SM 16:1;O2/20:0

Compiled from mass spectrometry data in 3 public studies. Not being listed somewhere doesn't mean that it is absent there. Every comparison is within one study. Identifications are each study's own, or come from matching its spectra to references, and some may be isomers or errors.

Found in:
subcutaneous adipose tissue (Homo sapiens) — 1 study
visceral adipose tissue (Homo sapiens) — 1 study
blood serum (Homo sapiens) — 1 study
SKOV3IP1 cells (Homo sapiens) — 1 study
adipocytes (Homo sapiens) — 1 study
blood plasma (Mus musculus) — 1 study

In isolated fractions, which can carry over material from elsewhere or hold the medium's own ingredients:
culture medium (Homo sapiens) — 1 study